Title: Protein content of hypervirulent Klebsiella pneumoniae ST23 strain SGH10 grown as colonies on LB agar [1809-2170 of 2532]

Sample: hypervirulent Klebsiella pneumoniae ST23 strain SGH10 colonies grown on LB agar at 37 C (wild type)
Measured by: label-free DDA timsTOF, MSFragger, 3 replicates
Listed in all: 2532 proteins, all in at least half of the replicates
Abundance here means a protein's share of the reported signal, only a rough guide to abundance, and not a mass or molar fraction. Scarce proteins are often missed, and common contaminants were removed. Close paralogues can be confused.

Id	Description	Share (ppm)	Detected in
AUB48973.1	4-hydroxybenzoyl-CoA thioesterase family active site	39	3/3
AUB49650.1	Aromatic amino acid transport protein AroP	39	3/3
AUB46798.1	Putative negative regulator	39	3/3
AUB50457.1	Nitrogen regulation protein NtrC	39	3/3
AUB47191.1	MchC protein	39	3/3
AUB49717.1	DnaJ-like protein DjlA	39	3/3
AUB49400.1	S-adenosylmethionine:tRNA ribosyltransferase-isomerase	39	3/3
AUB45587.1	Valine--pyruvate aminotransferase	39	3/3
AUB45611.1	Epimerase KguE	39	3/3
AUB47208.1	L,D-transpeptidase ErfK	39	3/3
AUB46030.1	Phosphoenolpyruvate-dihydroxyacetone phosphotransferase	39	3/3
AUB50365.1	HTH-type transcriptional regulator IlvY	39	3/3
AUB45617.1	DNA-3-methyladenine glycosylase	39	3/3
AUB45680.1	Phenolic acid decarboxylase	38	3/3
AUB50176.1	Putative Na(+)/H(+) exchanger protein, CPA1 family precursor	38	3/3
AUB47581.1	Transcriptional regulator, TetR family	38	3/3
AUB47627.1	putative ABC transporter, ATP-binding subunit	38	3/3
AUB49272.1	Negative regulator of allantoin and glyoxylate utilization operons	38	3/3
AUB49725.1	Glutathione-regulated potassium-efflux system protein KefC	38	3/3
AUB48616.1	YcfL protein: an outer membrane lipoprotein that is part of a salvage cluster	38	3/3
AUB46393.1	Sulfate adenylyltransferase subunit 2	38	3/3
AUB49546.1	Methionine ABC transporter permease protein	38	3/3
AUB47986.1	hypothetical protein SGH10_002621	38	3/3
AUB46952.1	Lysine-specific permease	38	3/3
AUB46342.1	Cysteine desulfurase CsdA-CsdE	38	3/3
AUB48282.1	hypothetical protein SGH10_002917	38	3/3
AUB48849.1	Deoxyribose operon repressor, DeoR family	38	3/3
AUB48604.1	Lipoprotein releasing system transmembrane protein LolC	38	3/3
AUB47806.1	putative tonB-dependent receptor yncD precursor	38	3/3
AUB45647.1	Protein yhjK	38	3/3
AUB49085.1	Methylthioribose-1-phosphate isomerase	38	3/3
AUB49803.1	Primosomal protein I	37	3/3
AUB46006.1	Hexuronate transporter	37	3/3
AUB50307.1	Twin-arginine translocation protein TatC	37	3/3
AUB50069.1	YjfP protein	37	3/3
AUB50501.1	Phosphate transport ATP-binding protein PstB	37	3/3
AUB46242.1	hypothetical protein SGH10_000844	37	3/3
AUB47095.1	hypothetical protein SGH10_001716	37	3/3
AUB49502.1	D-3-phosphoglycerate dehydrogenase	37	3/3
AUB47950.1	Serine--pyruvate aminotransferase	37	3/3
AUB46921.1	hydrolase of alkaline phosphatase superfamily	37	3/3
AUB46797.1	hypothetical protein SGH10_001414	37	3/3
AUB47554.1	hypothetical protein SGH10_002186	37	3/3
AUB47464.1	membrane protein YchH	37	3/3
AUB46627.1	Putative sensory histidine kinase YfhA	37	3/3
AUB49318.1	LSU ribosomal protein L31p LSU ribosomal protein L31p, zinc-independent	37	3/3
AUB49163.1	Transcriptional regulator, TetR family	37	2/3
AUB50480.1	Aspartate--ammonia ligase	36	3/3
AUB47613.1	Glutamine ABC transporter, periplasmic glutamine-binding protein	36	3/3
AUB48839.1	Oxygen-insensitive NADPH nitroreductase	36	3/3
AUB45745.1	Biotin synthesis protein BioH	36	3/3
AUB45555.1	Lipopolysaccharide heptosyltransferase III	36	3/3
AUB48721.1	Anti-sigma F factor antagonist (spoIIAA-2), Anti-sigma B factor antagonist RsbV	36	3/3
AUB46066.1	Acyl-phosphate:glycerol-3-phosphate O-acyltransferase PlsY	36	3/3
AUB46826.1	Murein endopeptidase	36	3/3
AUB46428.1	AscBF operon repressor	36	3/3
AUB49992.1	DNA polymerase III chi subunit	36	3/3
AUB45725.1	Qercetin 2,3-dioxygenase	36	3/3
AUB50513.1	GCN5-related N-acetyltransferase	36	3/3
AUB49597.1	Pullulanase secretion protein pulS precursor	36	3/3
AUB49534.1	DNA polymerase III epsilon subunit	35	3/3
AUB47232.1	BarA-associated response regulator UvrY	35	3/3
AUB50163.1	Glutamate-aspartate carrier protein	35	3/3
AUB48929.1	Histidine transport protein (permease)	35	3/3
AUB48295.1	Bifunctional protein: zinc-containing alcohol dehydrogenase, quinone oxidoreductase (NADPH:quinone reductase)	35	2/3
AUB50132.1	hypothetical protein SGH10_004804	35	3/3
AUB50068.1	Ascorbate utilization transcriptional regulator UlaR, HTH-type	35	3/3
AUB47219.1	Putative inner membrane protein	35	3/3
AUB48877.1	Mn-dependent transcriptional regulator MntR	35	3/3
AUB45756.1	Ribosome-associated heat shock protein implicated in the recycling of the 50S subunit	35	3/3
AUB45554.1	UDP-glucose:(heptosyl) LPS alpha1,3-glucosyltransferase WaaG	35	3/3
AUB46104.1	Cystathionine beta-lyase	35	3/3
AUB46060.1	Urease accessory protein UreE	35	3/3
AUB47503.1	Hnr protein	35	2/3
AUB45640.1	hypothetical protein SGH10_000232	34	3/3
AUB49995.1	tRNA-(ms[2]io[6]A)-hydroxylase	34	3/3
AUB48602.1	Lipoprotein releasing system transmembrane protein LolE	34	3/3
AUB49213.1	Maltoporin (maltose/maltodextrin high-affinity receptor, phage lambda receptor protein)	34	3/3
AUB47026.1	putative RND efflux membrane fusion protein	34	3/3
AUB46263.1	Aspartate racemase	34	3/3
AUB48254.1	Phenylacetate degradation enoyl-CoA hydratase PaaB	34	3/3
AUB48390.1	Heat shock (predicted periplasmic) protein YciM, precursor	34	3/3
AUB46807.1	putative response regulatory protein ypdB	34	3/3
AUB45964.1	Nucleoside-diphosphate-sugar epimerase	34	3/3
AUB50469.1	Transcriptional regulator, GntR family	34	3/3
AUB46341.1	Cysteine desulfurase CsdA-CsdE, sulfur acceptor protein CsdE	34	3/3
AUB48939.1	Cobalt-zinc-cadmium resistance protein CzcA, Cation efflux system protein CusA	33	2/3
AUB46178.1	Glycine cleavage system H protein	33	2/3
AUB49561.1	DNA polymerase III alpha subunit	33	3/3
AUB47190.1	Trilactone hydrolase IroD	33	3/3
AUB46008.1	Altronate dehydratase	33	3/3
AUB50200.1	Type I restriction-modification system, restriction subunit R	33	3/3
AUB46729.1	Chromosomal replication initiator protein DnaA	33	3/3
AUB45693.1	Lead, cadmium, zinc and mercury transporting ATPase	33	3/3
AUB50305.1	Transcriptional activator RfaH	33	3/3
AUB46864.1	Nucleotidase YfbR, HD superfamily	33	3/3
AUB49419.1	Exonuclease SbcD	33	3/3
AUB46879.1	NADH-ubiquinone oxidoreductase chain M	33	3/3
AUB49804.1	DNA replication protein DnaC	33	3/3
AUB49834.1	2-oxo-hepta-3-ene-1,7-dioic acid hydratase	33	3/3
AUB47113.1	ClbG Malonyl CoA-acyl carrier protein transacylase	33	3/3
AUB46644.1	Iron-sulfur cluster regulator IscR	33	3/3
AUB48623.1	Aminodeoxychorismate lyase	33	3/3
AUB50238.1	Maltose/maltodextrin ABC transporter, permease protein MalF	32	3/3
AUB45977.1	Tagatose-6-phosphate kinase GatZ	32	3/3
AUB49622.1	2-amino-4-hydroxy-6- hydroxymethyldihydropteridine pyrophosphokinase	32	3/3
AUB48622.1	protein YceG like	32	3/3
AUB49688.1	2-isopropylmalate synthase	32	3/3
AUB47879.1	putative extracellular solute-binding protein	32	3/3
AUB50337.1	Uroporphyrinogen-III synthase	32	2/3
AUB50253.1	Sodium-dependent phosphate transporter	32	3/3
AUB49476.1	Phosphonate ABC transporter permease protein phnE1	32	2/3
AUB49554.1	YaeQ protein	32	3/3
AUB48904.1	ABC transporter multidrug efflux pump, fused ATP-binding domains	32	2/3
AUB48116.1	hypothetical protein SGH10_002751	32	3/3
AUB50160.1	PfkB family carbohydrate kinase, in cluster with transporter and aldolase	32	3/3
AUB47425.1	Phage regulatory protein mnt	32	3/3
AUB45574.1	tRNA (cytidine(34)-2'-O)-methyltransferase	32	3/3
AUB45646.1	Cellulose synthase operon protein C	32	3/3
AUB49910.1	Superfamily II DNA and RNA helicase	31	3/3
AUB46507.1	hypothetical protein SGH10_001115	31	3/3
AUB47689.1	Putative inner membrane protein	31	3/3
AUB46388.1	Sulfite reductase	31	3/3
AUB47751.1	Cnu protein	31	3/3
AUB48785.1	Putative inner membrane protein	31	3/3
AUB50687.1	aerobactin biosynthesis protein IucB, N6-hydroxylysine O-acetyltransferase (plasmid)	31	2/3
AUB46741.1	Phospholipase/carboxylesterase family protein	31	3/3
AUB45560.1	Lipopolysaccharide heptosyltransferase I	31	3/3
AUB45932.1	D-alanyl-D-alanine carboxypeptidase	31	3/3
AUB49190.1	Deacetylase, including histone deacetylase and acetoin utilization protein	31	3/3
AUB49809.1	Glucosamine--fructose-6-phosphate aminotransferase [isomerizing]	31	3/3
AUB48080.1	4-hydroxythreonine-4-phosphate dehydrogenase	31	2/3
AUB46143.1	Integral membrane protein YggT, involved in response to extracytoplasmic stress (osmotic shock)	31	3/3
AUB46249.1	Oligogalacturonate lyase	31	3/3
AUB49319.1	Transcriptional repressor of the lac operon	31	3/3
AUB46243.1	Aldo-keto reductase	31	2/3
AUB45758.1	IgaA: a membrane protein that prevents overactivation of the Rcs regulatory system	31	3/3
AUB49653.1	AmpE protein	31	3/3
AUB46900.1	Anaerobic glycerol-3-phosphate dehydrogenase subunit A	31	3/3
AUB45757.1	putative hydrolase	30	3/3
AUB50319.1	Lysophospholipase L2	30	3/3
AUB49571.1	Undecaprenyl diphosphate synthase	30	3/3
AUB49349.1	Queuosine Biosynthesis QueC ATPase	30	3/3
AUB48734.1	Inner membrane protein YccF	30	2/3
AUB46542.1	Chromosome initiation inhibitor	30	3/3
AUB50291.1	Preprotein translocase subunit SecE	30	3/3
AUB50631.1	Oligopeptide ABC transporter, periplasmic oligopeptide-binding protein OppA (plasmid)	30	3/3
AUB48926.1	Biotin synthase	30	3/3
AUB49424.1	AroM protein	30	3/3
AUB50063.1	3-keto-L-gulonate-6-phosphate decarboxylase UlaD	30	3/3
AUB45584.1	L-seryl-tRNA(Sec) selenium transferase	30	3/3
AUB46726.1	6-phospho-beta-glucosidase	30	3/3
AUB48706.1	Flavodoxin reductases (ferredoxin-NADPH reductases) family 1, Vanillate O-demethylase oxidoreductase	30	3/3
AUB50518.1	DNA replication protein (plasmid)	30	3/3
AUB50733.1	Adenine/guanine phosphoribosyltransferase and related PRPP-binding proteins (plasmid)	30	3/3
AUB47574.1	Sulfur acceptor protein SufE for iron-sulfur cluster assembly	30	3/3
AUB45594.1	Xylose isomerase	29	3/3
AUB45697.1	16S rRNA (guanine(966)-N(2))-methyltransferase	29	3/3
AUB49027.1	Apolipoprotein N-acyltransferase	29	3/3
AUB45515.1	CDP-diacylglycerol pyrophosphatase	29	3/3
AUB47808.1	Putative outer membrane lipoprotein	29	3/3
AUB46843.1	3-polyprenyl-4-hydroxybenzoate carboxy-lyase UbiX	29	3/3
AUB49044.1	Rod shape-determining protein RodA	29	3/3
AUB46320.1	Cobyrinic acid A,C-diamide synthase	29	2/3
AUB48837.1	putative sensory transduction regulator	29	3/3
AUB46766.1	Ethanolamine ammonia-lyase light chain	29	3/3
AUB48889.1	Nitrilotriacetate monooxygenase component B	29	3/3
AUB49726.1	Glutathione-regulated potassium-efflux system ancillary protein KefF	28	3/3
AUB45421.1	Galactonate dehydratase	28	2/3
AUB47116.1		28	3/3
AUB50481.1	Regulatory protein AsnC	28	3/3
AUB48388.1	Translation initiation factor SUI1-related protein	28	3/3
AUB48356.1	Gamma-D-Glutamyl-meso-Diaminopimelate Amidase	28	3/3
AUB46579.1	tRNA (Guanine37-N1) -methyltransferase	28	3/3
AUB47779.1	putative collagenase	28	3/3
AUB46377.1	Glycerate kinase	28	3/3
AUB50448.1	Lipase, GDXG family	28	3/3
AUB46019.1	LsrR, transcriptional repressor of lsr operon	28	3/3
AUB45915.1	Uncharacterized protein YrbK	28	3/3
AUB46940.1	Putative metal chaperone, involved in Zn homeostasis, GTPase	28	3/3
AUB45670.1	NAD(FAD)-utilizing dehydrogenase	28	3/3
AUB48339.1	hypothetical protein SGH10_002974	28	3/3
AUB48437.1	6-phospho-beta-glucosidase	28	3/3
AUB48591.1	Transaldolase	28	3/3
AUB48733.1	DNA helicase IV	28	3/3
AUB49931.1	putative helicase	28	3/3
AUB46574.1	Hemolysins and related proteins containing CBS domains	27	2/3
AUB48911.1	Putative membrane protein	27	3/3
AUB46344.1	Glycine cleavage system transcriptional activator GcvA	27	3/3
AUB48172.1	Fumarate respiration transcriptional regulator DcuR	27	3/3
AUB49788.1	DNA polymerase III psi subunit	27	3/3
AUB47794.1	alpha/beta hydrolase fold	27	3/3
AUB49425.1	Protein YaiA	27	3/3
AUB47230.1	N-3-oxohexanoyl-L-homoserine lactone quorum-sensing transcriptional activator	27	3/3
AUB46268.1	Beta-glucosidase	27	2/3
AUB45780.1	Para-aminobenzoate synthase, amidotransferase component	27	2/3
AUB46167.1	Chromosome initiation inhibitor	27	3/3
AUB45625.1	Dipeptide transport system permease protein DppB	27	3/3
AUB49998.1	Protein YjgK, linked to biofilm formation	27	2/3
AUB50017.1	D-Glucosaminate-6-phosphate ammonia-lyase	27	3/3
AUB47205.1	Na+/H+ antiporter	27	3/3
AUB49106.1	ABC-type Fe3+-siderophore transport system, ATPase component	27	2/3
AUB48863.1	Molybdopterin biosynthesis protein MoeB	26	3/3
AUB50084.1	DNA mismatch repair protein MutL	26	3/3
AUB45975.1	PTS system, galactitol-specific IIB component	26	3/3
AUB49677.1	Phospho-N-acetylmuramoyl-pentapeptide- transferase	26	3/3
AUB46110.1	Putative membrane protein	26	3/3
AUB50692.1	hypothetical protein SGH10_005393 (plasmid)	26	3/3
AUB48912.1	Molybdenum cofactor biosynthesis protein MoaE	26	3/3
AUB46747.1	Nudix hydrolase family protein YffH	26	3/3
AUB49853.1	hypothetical protein SGH10_004517	26	3/3
AUB45449.1	putative membrane protein	26	3/3
AUB46142.1	hypothetical protein SGH10_000743	26	3/3
AUB49241.1	Citrate synthase (si)	26	3/3
AUB50450.1	D-tyrosyl-tRNA(Tyr) deacylase	26	3/3
AUB47067.1	Glycosyltransferase	26	2/3
AUB48696.1	Gamma-glutamyl-putrescine synthetase	26	2/3
AUB49569.1	Intramembrane protease RasP/YluC, implicated in cell division based on FtsL cleavage	26	3/3
AUB46569.1	UPF0125 protein yfjF	26	3/3
AUB48860.1	Dipeptide transport ATP-binding protein DppD in protein degradation cluster	26	3/3
AUB48735.1	Putative efflux (PET) family inner membrane protein YccS	26	3/3
AUB47743.1	Endonuclease III	26	2/3
AUB46253.1	Sucrose specific transcriptional regulator CscR, LacI family	26	3/3
AUB49042.1	LSU m3Psi1915 methyltransferase RlmH	26	3/3
AUB48392.1	Phosphatidylglycerophosphatase B	26	3/3
AUB49681.1	Cell division protein FtsL	26	3/3
AUB50144.1	PhnB protein, putative DNA binding 3-demethylubiquinone-9 3-methyltransferase domain protein	26	3/3
AUB48205.1	Transcriptional regulatory protein RstA	25	3/3
AUB47356.1	Threonine dehydratase, catabolic	25	3/3
AUB47118.1	ClbL amidase	25	2/3
AUB48739.1	Macrodomain Ter protein YcbG	25	3/3
AUB47569.1	Iron binding protein SufA for iron-sulfur cluster assembly	25	3/3
AUB49620.1	glutamyl-Q-tRNA synthetase	25	3/3
AUB46226.1	chaperone FimC	25	3/3
AUB49278.1	putative metabolite ABC transporter, ATP-binding protein EC-YbbA	25	3/3
AUB49867.1	Ribose/xylose/arabinose/galactoside ABC-type transport systems, periplasmic sugar binding protein	25	2/3
AUB49562.1	Ribonuclease HII	25	3/3
AUB49039.1	Nicotinate-nucleotide adenylyltransferase	25	2/3
AUB46338.1	Nicotinate-nucleotide--dimethylbenzimidazole phosphoribosyltransferase	25	2/3
AUB50482.1	Flavoprotein MioC	25	3/3
AUB45797.1	tRNA 5-methylaminomethyl-2-thiouridine synthase TusC	25	3/3
AUB50177.1	Guanine-hypoxanthine permease	25	3/3
AUB48082.1	Alcohol dehydrogenase	25	3/3
AUB49824.1	Ureidoglycolate/malate/sulfolactate dehydrogenase family	24	3/3
AUB48118.1	Hydroxypyruvate isomerase	24	3/3
AUB48075.1	Succinate-semialdehyde dehydrogenase	24	3/3
AUB46328.1	Cobalt-precorrin-3b C17-methyltransferase	24	3/3
AUB48767.1	L,D-transpeptidase YcbB	24	2/3
AUB49121.1	Short chain dehydrogenase	24	2/3
AUB48249.1	Phenylacetic acid degradation operon negative regulatory protein PaaX	24	3/3
AUB48146.1	Dethiobiotin synthetase	24	3/3
AUB48704.1	Benzoate 1,2-dioxygenase	24	3/3
AUB48473.1	hypothetical protein SGH10_003108	24	3/3
AUB46426.1	Manganese ABC transporter, ATP-binding protein SitB	24	3/3
AUB46265.1	Diaminopimelate decarboxylase	24	2/3
AUB46288.1	Exodeoxyribonuclease V gamma chain	24	3/3
AUB48944.1	Putative HTH-type transcriptional regulator ycgE	24	3/3
AUB45522.1	ATP-dependent DNA helicase RecG	24	3/3
AUB48154.1	putative peptidase	24	3/3
AUB48322.1	Putative cytoplasmic protein USSDB7A	24	3/3
AUB46897.1	2-dehydro-3-deoxy-L-rhamnonate aldolase	24	3/3
AUB45638.1	putative inner membrane protein	24	3/3
AUB46847.1	Histidine ABC transporter, permease protein HisQ	24	3/3
AUB48168.1	Malate:quinone oxidoreductase	23	2/3
AUB48333.1	anti-sigma F factor antagonist (spoIIAA-2), anti sigma b factor antagonist RsbV	23	3/3
AUB46293.1	N-acetylglutamate synthase	23	3/3
AUB49286.1	HTH-type transcriptional regulator cueR	23	3/3
AUB49127.1	HTH-type transcriptional regulator BetI	23	3/3
AUB49022.1	2-octaprenyl-3-methyl-6-methoxy-1,4-benzoquinol hydroxylase	23	3/3
AUB46854.1	Glutathione S-transferase YfcG-like protein	23	3/3
AUB46684.1	Serine/threonine protein phosphatase	23	2/3
AUB48719.1	Ferric iron ABC transporter, iron-binding protein	23	3/3
AUB48756.1	Nicotinate phosphoribosyltransferase	23	3/3
AUB47735.1	Anhydro-N-acetylmuramic acid kinase	23	2/3
AUB50411.1	P pilus assembly/Cpx signaling pathway, periplasmic inhibitor/zinc-resistance associated protein	23	3/3
AUB48216.1	Cystathionine beta-lyase	23	2/3
AUB50361.1	ATP-dependent DNA helicase Rep	23	2/3
AUB49844.1	Putative metal chaperone, involved in Zn homeostasis	23	3/3
AUB48963.1	putative secreted protein	23	3/3
AUB47517.1	Cardiolipin synthetase	23	2/3
AUB47246.1	L-arabinose-binding periplasmic protein precursor AraF	23	3/3
AUB48867.1	hypothetical protein SGH10_003505	23	3/3
AUB45565.1	Putative two-domain glycosyltransferase	23	3/3
AUB48938.1	putative Co/Zn/Cd efflux system membrane fusion protein	22	3/3
AUB49511.1	gamma-aminobutyrate (GABA) permease	22	2/3
AUB49126.1	High-affinity choline uptake protein BetT	22	2/3
AUB49663.1	Mutator mutT protein (7,8-dihydro-8-oxoguanine-triphosphatase)	22	3/3
AUB45958.1	Putative protease	22	3/3
AUB46202.1	4-carboxymuconolactone decarboxylase	22	2/3
AUB48378.1	Peptide transport system ATP-binding protein SapD	22	2/3
AUB50334.1	Frataxin CyaY-like protein, facilitates iron supply for heme A synthesis or Fe-S cluster assembly	22	3/3
AUB49652.1	Alpha-L-arabinofuranosidase II precursor	22	3/3
AUB49231.1	Transcriptional activator of cad operon	22	3/3
AUB47233.1	Excinuclease ABC subunit C	22	3/3
AUB49307.1	Transcription repressor of multidrug efflux pump acrAB operon, TetR (AcrR) family	22	3/3
AUB46823.1	hypothetical protein SGH10_001443	22	3/3
AUB49183.1	Ferrichrome-iron receptor	22	3/3
AUB50446.1	hypothetical protein SGH10_005143	22	2/3
AUB50075.1	Nitrite-sensitive transcriptional repressor NsrR	22	3/3
AUB48459.1	Putative thiosulfate sulfurtransferase ynjE	22	2/3
AUB46884.1	2-succinyl-5-enolpyruvyl-6-hydroxy-3- cyclohexene-1-carboxylic-acid synthase	22	2/3
AUB49970.1	Carbonic anhydrase	22	3/3
AUB48379.1	Peptide transport system ATP-binding protein SapF	21	3/3
AUB46586.1	2-keto-3-deoxy-D-arabino-heptulosonate-7- phosphate synthase I alpha	21	3/3
AUB46880.1	NADH-ubiquinone oxidoreductase chain N	21	3/3
AUB50217.1	Alanine racemase	21	3/3
AUB48113.1	Beta-lactamase	21	2/3
AUB46915.1	Type I secretion system ATPase, LssB family LapB	21	3/3
AUB45695.1	Putative receptor	21	3/3
AUB50439.1	putative sugar phosphotransferase component II B	21	3/3
AUB48256.1	Phenylacetate-CoA oxygenase/reductase, PaaK subunit	21	2/3
AUB47007.1	Ribitol operon repressor	21	3/3
AUB45779.1	Cell filamentation protein fic	21	3/3
AUB46672.1	Integrase	21	3/3
AUB48226.1	Aldehyde dehydrogenase A	21	2/3
AUB50700.1	VagD (plasmid)	21	2/3
AUB48329.1	Deoxyguanosinetriphosphate triphosphohydrolase	21	3/3
AUB48070.1	Altronate oxidoreductase	21	3/3
AUB46128.1	Ornithine decarboxylase	21	2/3
AUB45472.1	Putative secreted protein	21	3/3
AUB48997.1	Deoxyribodipyrimidine photolyase	21	3/3
AUB49097.1	Proofreading thioesterase in enterobactin biosynthesis EntH	20	3/3
AUB45972.1	Galactitol utilization operon repressor	20	3/3
AUB49774.1	Lipoate-protein ligase A	20	3/3
AUB49768.1	Transcriptional repressor protein TrpR	20	3/3
AUB46770.1	Coproporphyrinogen III oxidase, aerobic	20	3/3
AUB49420.1	Exonuclease SbcC	20	3/3
AUB46067.1	Dihydroneopterin aldolase	20	3/3
AUB46171.1	5-formyltetrahydrofolate cyclo-ligase	20	3/3
AUB49003.1	sensor histidine kinase	20	3/3
AUB50476.1	Ribose ABC transport system, high affinity permease RbsD	20	3/3
AUB49742.1	Transcriptional activator NhaR	20	2/3
AUB45633.1	Cyclic di-GMP binding protein precursor	20	3/3
AUB48010.1	3-oxoacyl-[acyl-carrier protein] reductase	20	2/3
AUB46972.1	RND efflux system, outer membrane lipoprotein, NodT family	20	2/3
AUB49218.1	Inositol transport system permease protein	20	3/3
AUB48991.1	Membrane protein	20	2/3
AUB49172.1	NtrC family Transcriptional regulator, ATPase domain	20	2/3
AUB47470.1	Glutamyl-tRNA reductase	20	2/3
AUB49212.1	Fructokinase	20	3/3
AUB47760.1	FrmR: Negative transcriptional regulator of formaldehyde detoxification operon	19	2/3
AUB48137.1	putative secreted protein	19	3/3
AUB47519.1	hypothetical protein SGH10_002151	19	3/3
AUB46575.1	Glutamate synthase	19	2/3
AUB46014.1	transcriptional regulator, XRE family	19	3/3
AUB45437.1	D-serine dehydratase transcriptional activator	19	3/3
AUB48640.1	Ribosomal-protein-S5p-alanine acetyltransferase	19	3/3
AUB49806.1	Phosphoglycerol transferase I	19	3/3
AUB45874.1	Membrane fusion component of tripartite multidrug resistance system	19	2/3
AUB49839.1	4-hydroxyphenylacetate 3-monooxygenase, reductase component	19	3/3
AUB49057.1	Ribonuclease I precursor	19	3/3
AUB50175.1	LysR family regulatory protein CidR	19	3/3
AUB48369.1	Psp operon transcriptional activator	19	2/3
AUB45658.1	Cytoplasmic trehalase	19	3/3
AUB49196.1	MoaF protein precursor	19	2/3
AUB49512.1	CsiR, transcriptional repressor of CsiD	19	2/3
AUB48260.1	Phenylacetate-CoA oxygenase, PaaG subunit	18	3/3
AUB46086.1	Putative esterase	18	3/3
AUB46316.1	Propanediol utilization polyhedral body protein PduA	18	3/3
AUB46958.1	Mgl repressor and galactose ultrainduction factor GalS, HTH-type transcriptional regulator	18	2/3
AUB47263.1	Dihydroneopterin triphosphate pyrophosphohydrolase type 2 (nudB)	18	3/3
AUB46626.1	putative alpha helix protein	18	3/3